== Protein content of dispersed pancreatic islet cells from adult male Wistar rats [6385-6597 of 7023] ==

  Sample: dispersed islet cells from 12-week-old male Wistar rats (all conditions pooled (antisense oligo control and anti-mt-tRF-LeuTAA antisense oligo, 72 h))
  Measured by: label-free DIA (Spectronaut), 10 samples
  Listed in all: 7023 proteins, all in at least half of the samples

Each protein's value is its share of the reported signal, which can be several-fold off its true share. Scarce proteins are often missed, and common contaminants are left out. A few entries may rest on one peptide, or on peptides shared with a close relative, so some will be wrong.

rank	gene	protein	abundance (ppm)
6385	Eapp	E2F-associated phosphoprotein	1.4
6386	Slc39a6	Zinc transporter ZIP6	1.4
6387	Znf24	Zinc finger protein 24	1.4
6388	Kcnh6	Voltage-gated inwardly rectifying potassium channel KCNH6	1.4
6389	Aph1a	Anterior pharynx defective 1a homolog (C. elegans), isoform CRA_a	1.4
6390	Stbd1	Starch-binding domain-containing protein 1	1.4
6391	Itfg2	Integrin alpha FG-GAP repeat-containing 2	1.4
6392	Bms1	BMS1 ribosome biogenesis factor	1.4
6393	Fkbp14	Peptidylprolyl isomerase	1.4
6394	Epb41l5	Band 4.1-like protein 5	1.4
6395	Tada3	Transcriptional adapter 3	1.4
6396	Mfsd6	Major facilitator superfamily domain-containing 6	1.4
6397	Hnrnpc	Heterogeneous nuclear ribonucleoprotein C, isoform CRA_a	1.4
6398	Slu7	Pre-mRNA-splicing factor SLU7	1.4
6399	Mrps21	Mitochondrial ribosomal protein S21	1.4
6400	Pusl1	tRNA pseudouridine synthase	1.4
6401	Tpcn1	Two pore calcium channel protein 1	1.4
6402	Sgcb	Beta-sarcoglycan	1.4
6403	Cry2	Cryptochrome-2	1.4
6404	LOC103689977	Caspase-6	1.4
6405	Fam118b	Protein FAM118B	1.4
6406	Rfc2	Replication factor C subunit 2	1.4
6407	S100b	Protein S100-B	1.4
6408	Rassf8	Ras association domain family member 8	1.4
6409	Itgb3	Integrin beta-3	1.4
6410	Syngr2	Synaptogyrin-2	1.4
6411	Tmem63c	Osmosensitive cation channel TMEM63C	1.4
6412	Rnf170	E3 ubiquitin-protein ligase RNF170	1.4
6413	Morc3	MORC family CW-type zinc finger 3	1.4
6414	Apbb1ip	Amyloid beta (A4) protein-binding, family B, member 1 interacting protein	1.4
6415	Zbtb1	Zinc finger and BTB domain-containing 1	1.4
6416	Polr2k	RCG59437, isoform CRA_a	1.3
6417	Fam204a	Family with sequence similarity 204, member A	1.3
6418	LOC100174910	Glutaredoxin-like protein	1.3
6419	Nf2	Merlin	1.3
6420	Eif1ax	Eukaryotic translation initiation factor 4C	1.3
6421	Cyld	Ubiquitin carboxyl-terminal hydrolase CYLD	1.3
6422	Usp46	Ubiquitin carboxyl-terminal hydrolase 46	1.3
6423	RT1-Ba	MHC class II antigen	1.3
6424	LOC102546963	Uncharacterized protein	1.3
6425	Trim35	E3 ubiquitin-protein ligase TRIM35	1.3
6426	Pigm	GPI alpha-1,4-mannosyltransferase I, catalytic subunit	1.3
6427	Senp3	SUMO-specific peptidase 3	1.3
6428	Polr3k	DNA-directed RNA polymerase subunit	1.3
6429	Serpine1	Plasminogen activator inhibitor 1	1.3
6430	Ccnl1	Cyclin-L1	1.3
6431	Chd3	DNA helicase	1.3
6432	Tchh	Trichohyalin	1.3
6433	Tm2d2	TM2 domain-containing protein 2	1.3
6434	Acbd4	Acyl-CoA-binding domain-containing protein 4	1.3
6435	Ubash3b	Ubiquitin-associated and SH3 domain-containing, B	1.3
6436	Pter	N-acetyltaurine hydrolase	1.3
6437	Pcdhga8	Protocadherin gamma subfamily A, 8	1.3
6438	Dnaaf2	Protein kintoun	1.3
6439	Dpy19l3	Dpy-19-like C-mannosyltransferase 3	1.3
6440	Slc6a9	Sodium- and chloride-dependent glycine transporter 1	1.3
6441	Cd3eap	CD3e molecule associated protein	1.3
6442	Prkcz	Protein kinase C zeta type	1.3
6443	Mppe1	Metallophosphoesterase 1	1.3
6444	Ndrg2	Protein NDRG2	1.3
6445	Fbxo22	F-box protein 22	1.3
6446	Relt	RELT, TNF receptor	1.3
6447	Hddc3	HD domain containing 3 (Predicted), isoform CRA_b	1.3
6448	Med19	Mediator of RNA polymerase II transcription subunit 19	1.3
6449	Ltv1	Protein LTV1 homolog	1.3
6450	Zfyve19	Similar to Zinc finger, FYVE domain containing 19	1.3
6451	RGD1597339	RCG48016, isoform CRA_c	1.3
6452	Fgl1	Fibrinogen-like protein 1	1.3
6453	Slc25a23	Solute carrier family 25 member 23	1.3
6454	Prrt1	Proline-rich transmembrane protein 1	1.3
6455	Nfatc3	Nuclear factor of activated T-cells, cytoplasmic 3	1.3
6456	Usp22	Ubiquitin carboxyl-terminal hydrolase	1.3
6457	Med24	Mediator of RNA polymerase II transcription subunit 24	1.3
6458	Bri3	Membrane protein BRI3	1.3
6459	Gjd2	Gap junction delta-2 protein	1.3
6460	Hps6	BLOC-2 complex member HPS6	1.3
6461	Tbc1d24	TBC1 domain family member 24	1.3
6462	Dnlz	DNL-type zinc finger	1.3
6463	Parm1	Prostate androgen-regulated mucin-like protein 1 homolog	1.3
6464	Caskin1	Caskin-1	1.2
6465	Xiap	E3 ubiquitin-protein ligase XIAP	1.2
6466	Spty2d1	Protein SPT2 homolog	1.2
6467	Rnf4	E3 ubiquitin-protein ligase RNF4	1.2
6468	Taf10	Transcription initiation factor TFIID subunit 10	1.2
6469	Ofd1	OFD1, centriole and centriolar satellite protein	1.2
6470	Ift46	Intraflagellar transport protein 46 homolog	1.2
6471	Dcp2	mRNA-decapping enzyme 2-like	1.2
6472	Yap1	Transcriptional coactivator YAP1	1.2
6473	S100a13	S100 calcium-binding protein A13	1.2
6474	Cln8	Protein CLN8	1.2
6475	Sh3bgrl2	SH3 domain-binding glutamate-rich protein-like 2	1.2
6476	Zer1	Zyg-11-related, cell cycle regulator	1.2
6477	Pigu	GPI-anchor transamidase component PIGU	1.2
6478	Slc26a2	Sulfate transporter	1.2
6479	RragB	Ras-related GTP-binding protein B	1.2
6480	Dolpp1	Dolichyldiphosphatase	1.2
6481	Ldaf1	Lipid droplet assembly factor 1	1.2
6482	Cd36	Platelet glycoprotein 4	1.2
6483	Pomt2	Dolichyl-phosphate-mannose--protein mannosyltransferase	1.2
6484	Ptgs2	Prostaglandin G/H synthase 2	1.2
6485	Vps13d	Vacuolar protein sorting 13 homolog D	1.2
6486	Rpusd3	RNA pseudouridine synthase D3	1.2
6487	Dhx8	RNA helicase	1.2
6488	Dph5	Diphthine methyl ester synthase	1.2
6489	Kdm5a	[Histone H3]-trimethyl-L-lysine(4) demethylase	1.2
6490	Irf7	Interferon regulatory factor 7	1.2
6491	Cdc23	CDC23 (Cell division cycle 23, yeast, homolog), isoform CRA_b	1.2
6492	Traf4	TNF receptor-associated factor	1.2
6493	Tex30	Testis-expressed 30	1.2
6494	Reep2	Receptor expression-enhancing protein	1.2
6495	ABRAXAS1	BRCA1-A complex subunit Abraxas 1	1.2
6496	NEWGENE_1309551	Nucleolar protein 8	1.2
6497	Alx1	ALX homeobox protein 1	1.2
6498	N4bp2l2	NEDD4-binding protein 2-like 2	1.2
6499	Uevld	UEV and lactate/malate dehyrogenase domains	1.2
6500	Nudt12	Nucleoside diphosphate-linked moiety X motif 12	1.2
6501	Mapkap1	Target of rapamycin complex 2 subunit MAPKAP1	1.2
6502	Orc3	Origin recognition complex subunit 3	1.2
6503	Spryd3	SPRY domain-containing 3	1.2
6504	Sgf29	SAGA-associated factor 29	1.2
6505	Cav2	Caveolin-2	1.2
6506	Sh3bp5l	RCG34685, isoform CRA_b	1.2
6507	Med21	Mediator of RNA polymerase II transcription subunit 21	1.2
6508	Sema3e	Semaphorin 3E	1.2
6509	Dennd6a	DENN domain-containing 6A	1.2
6510	Zfp869	RCG38640, isoform CRA_a	1.2
6511	Klhdc2	Kelch domain-containing protein 2	1.2
6512	Cib1	Calcium and integrin-binding protein 1	1.2
6513	Nfrkb	Nuclear factor-related to kappa B-binding protein	1.2
6514	Prlr	Prolactin receptor	1.2
6515	Bcl3	BCL3, transcription coactivator	1.2
6516	Tbc1d22b	TBC1 domain family, member 22B	1.2
6517	Dram2	DNA damage-regulated autophagy modulator protein 2	1.2
6518	Pde10a	cAMP and cAMP-inhibited cGMP 3',5'-cyclic phosphodiesterase 10A	1.2
6519	Smc4	Structural maintenance of chromosomes protein	1.2
6520	Scaf1	Splicing factor, arginine/serine-rich 19	1.2
6521	Nrde2	NRDE-2, necessary for RNA interference, domain-containing	1.1
6522	Wnk3	Non-specific serine/threonine protein kinase	1.1
6523	Focad	Focadhesin	1.1
6524	Yju2	Splicing factor YJU2	1.1
6525	Lpin2	Phosphatidate phosphatase	1.1
6526	Bbs2	BBSome complex member BBS2	1.1
6527	Sec61a2	SEC61 translocon subunit alpha 2	1.1
6528	Ddx54	ATP-dependent RNA helicase DDX54	1.1
6529	Ing5	Inhibitor of growth protein	1.1
6530	Pik3cb	Phosphatidylinositol 4,5-bisphosphate 3-kinase catalytic subunit beta isoform	1.1
6531	Kank1	KN motif and ankyrin repeat domains 1	1.1
6532	Insm2	INSM transcriptional repressor 2	1.1
6533	Vamp3	Vesicle-associated membrane protein 3	1.1
6534	Mon1a	Vacuolar fusion protein MON1 homolog	1.1
6535	Poll	DNA polymerase lambda	1.1
6536	Wdr4	tRNA (guanine-N(7)-)-methyltransferase non-catalytic subunit WDR4	1.1
6537	Ifitm2	Interferon-induced transmembrane protein 2	1.1
6538	Ksr2	Kinase suppressor of ras 2	1.1
6539	Hist1h1d	H1.3 linker histone, cluster member	1.1
6540	Marcksl1	MARCKS-related protein	1.1
6541	Ltbr	Lymphotoxin B receptor	1.1
6542	Rce1	CAAX prenyl protease 2	1.1
6543	Nt5c1a	5'-nucleotidase, cytosolic IA	1.1
6544	Riok1	Serine/threonine-protein kinase RIO1	1.1
6545	Dlg4	Disks large homolog 4	1.1
6546	Alg6	Dolichyl pyrophosphate Man9GlcNAc2 alpha-1,3-glucosyltransferase	1.1
6547	Jcad	Junctional cadherin 5-associated	1.1
6548	Msrb3	Peptide-methionine (R)-S-oxide reductase	1.1
6549	Dnttip1	Deoxynucleotidyltransferase terminal-interacting protein 1	1.1
6550	Bloc1s2	Biogenesis of lysosome-related organelles complex-1 subunit 2	1.1
6551	Rad54l2	RAD54-like 2	1.1
6552	Fpgs	Folylpoly-gamma-glutamate synthetase	1.1
6553	Rpp38	Ribonuclease P/MRP 38 subunit (Human)	1.1
6554	Sh3pxd2a	SH3 and PX domains 2A	1.1
6555	Kri1	Protein KRI1 homolog	1.1
6556	Rfc5	Replication factor C (Activator 1) 5	1.1
6557	Alkbh6	Alpha-ketoglutarate-dependent dioxygenase alkB homolog 6	1.1
6558	Kdm4c	[Histone H3]-trimethyl-L-lysine(9) demethylase	1.1
6559	Rrm1	Ribonucleoside-diphosphate reductase	1.1
6560	Proc	Vitamin K-dependent protein C	1.1
6561	Stx2	Syntaxin-2	1.1
6562	Trim2	Tripartite motif-containing protein 2	1.1
6563	Cdk1	Cyclin-dependent kinase 1	1.1
6564	Ehmt1	Euchromatic histone lysine methyltransferase 1	1.1
6565	Jmjd1c	Jumonji domain-containing 1C	1.1
6566	Bpgm	Phosphoglycerate mutase	1.1
6567	Slc7a6	Y+L amino acid transporter 2	1.1
6568	Pon3	Serum paraoxonase/lactonase 3	1.1
6569	Nsun5	NOL1/NOP2/Sun domain family, member 5 (Predicted)	1.1
6570	Nol3	Nucleolar protein 3	1.1
6571	Tmtc2	Dolichyl-phosphate-mannose--protein mannosyltransferase	1.1
6572	Ppp1r14a	Protein phosphatase 1 regulatory subunit 14A	1.1
6573	Afg1l	AFG1-like ATPase	1.1
6574	Tti1	Similar to KIAA0406-like protein (Predicted)	1.1
6575	Prmt9	Protein arginine methyltransferase 9	1
6576	Smurf2	HECT-type E3 ubiquitin transferase	1
6577	Prdm10	PR/SET domain 10	1
6578	Sfxn2	Sideroflexin 2	1
6579	Prss53	Serine protease 53	1
6580	Sp4		1
6581	Gxylt1	Glucoside xylosyltransferase 1	1
6582	Gtf2h1	General transcription factor IIH subunit 1	1
6583	Slc25a19	Mitochondrial thiamine pyrophosphate carrier	1
6584	Eci3	Enoyl-CoA delta isomerase 2	1
6585	Prpf18	Pre-mRNA-splicing factor 18	1
6586	Rnls	Renalase	1
6587	Zfyve27	Protrudin	1
6588	Gng7	Guanine nucleotide-binding protein G(I)/G(S)/G(O) subunit gamma-7	1
6589	Rtf2	Replication termination factor 2	1
6590	Dhrs11	Dehydrogenase/reductase 11	1
6591	Phyhd1	Phytanoyl-CoA dioxygenase domain-containing protein 1	1
6592	Calca	Calcitonin	1
6593	Muc13	Mucin-13	1
6594	Ttc33	Similar to osmosis responsive factor (Predicted), isoform CRA_a	1
6595	Tasor	Transcription activation suppressor	1
6596	Def8	Differentially expressed in FDCP 8 homolog	1
6597	Lsp1	Lymphocyte specific 1, isoform CRA_a	1